# Proteins co-purifying with GFP-tagged wild-type ERCC1 versus GFP alone in untreated human ERCC1-knockout cells

ERCC1 pairs with the nuclease XPF (ERCC4) to form a structure-specific endonuclease that cuts damaged DNA strands during nucleotide excision repair, interstrand crosslink repair and some double-strand break repair. Human cells lacking ERCC1 were reconstituted with GFP-tagged wild-type ERCC1 or with GFP alone. The tagged proteins were captured from nuclease-treated lysates of untreated cells with anti-GFP beads, and the co-purifying proteins were identified by label-free mass spectrometry.

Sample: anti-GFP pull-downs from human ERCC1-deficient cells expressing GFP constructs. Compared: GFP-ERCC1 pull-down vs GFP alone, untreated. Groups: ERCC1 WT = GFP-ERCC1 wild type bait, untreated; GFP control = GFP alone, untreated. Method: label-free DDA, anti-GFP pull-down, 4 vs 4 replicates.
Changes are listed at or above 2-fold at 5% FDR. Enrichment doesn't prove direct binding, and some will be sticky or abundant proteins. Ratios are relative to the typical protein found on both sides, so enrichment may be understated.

Of 544 proteins tested, 34 were enriched.

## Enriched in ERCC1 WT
DNA excision repair protein ERCC-1 (ERCC1): 2500-fold, 4/4 agree; DNA repair endonuclease XPF (ERCC4): 1900-fold, 4/4 agree; Serine/threonine-protein phosphatase PGAM5, mitochondrial (PGAM5): 5.2-fold, 4/4 agree; Electrogenic aspartate/glutamate antiporter SLC25A13, mitochondrial (SLC25A13): 4.8-fold, 4/4 agree; BAG family molecular chaperone regulator 2 (BAG2): 4.8-fold, 4/4 agree; Peroxiredoxin-6 (PRDX6): 4.2-fold, 4/4 agree; Heat shock 70 kDa protein 1B (HSPA1B/HSPA1A): 4.1-fold, 4/4 agree; Mitochondrial import inner membrane translocase subunit TIM50 (TIMM50): 4-fold, 4/4 agree; Hsc70-interacting protein (ST13/ST13P5/ST13P4): 3.9-fold, 4/4 agree; Small ribosomal subunit protein eS4, X isoform (RPS4X/RPS4Y1): 3.5-fold, 4/4 agree; Heat shock cognate 71 kDa protein (HSPA8): 3.4-fold, 4/4 agree; Neutral amino acid transporter B(0) (SLC1A5): 3.3-fold, 4/4 agree; ATP-dependent 6-phosphofructokinase, liver type (PFKL): 3-fold, 4/4 agree; OCIA domain-containing protein 2 (OCIAD2): 2.9-fold, 4/4 agree; Stress-induced-phosphoprotein 1 (STIP1): 2.7-fold, 4/4 agree; Small ribosomal subunit protein uS15 (RPS13): 2.6-fold, 4/4 agree; Small ribosomal subunit protein uS2 (RPSA): 2.5-fold, 4/4 agree; Small ribosomal subunit protein uS3 (RPS3): 2.4-fold, 4/4 agree; Small ribosomal subunit protein uS9 (RPS16): 2.4-fold, 4/4 agree; DnaJ homolog subfamily A member 3, mitochondrial (DNAJA3): 2.4-fold, 2/2 agree; Small ribosomal subunit protein eS8 (RPS8): 2.3-fold, 4/4 agree.
DnaJ homolog subfamily A member 1 (DNAJA1): 2.3-fold, 4/4 agree; Core histone macro-H2A.1 (MACROH2A1): 2.2-fold, 4/4 agree; Tubulin beta-2A chain (TUBB2A): 2.1-fold, 4/4 agree; Small ribosomal subunit protein eS6 (RPS6): 2-fold, 4/4 agree; Heat shock protein HSP 90-alpha (HSP90AA1): 2-fold, 4/4 agree.

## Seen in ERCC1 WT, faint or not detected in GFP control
Protein SLX4IP (SLX4IP): 4/4 replicates; Cytochrome c oxidase subunit 5A, mitochondrial (COX5A): 4/4 replicates; Mitotic checkpoint protein BUB3 (BUB3): 4/4 replicates; Far upstream element-binding protein 1 (FUBP1): 4/4 replicates; Acylglycerol kinase, mitochondrial (AGK): 4/4 replicates; UPF0488 protein C8orf33 (C8orf33): 4/4 replicates; Large ribosomal subunit protein uL15 (RPL27A): 4/4 replicates; Centromere/kinetochore protein zw10 homolog (ZW10): 4/4 replicates.

XPF is enriched almost as strongly as the ERCC1 bait itself, consistent with the stable ERCC1-XPF heterodimer, and SLX4IP, a partner of the SLX4 scaffold that docks XPF, is detected only with the bait. Many other enriched proteins are chaperones (HSP70 family, STIP1, BAG2) and ribosomal proteins with modest folds, which commonly bind nonspecifically to overexpressed GFP fusions.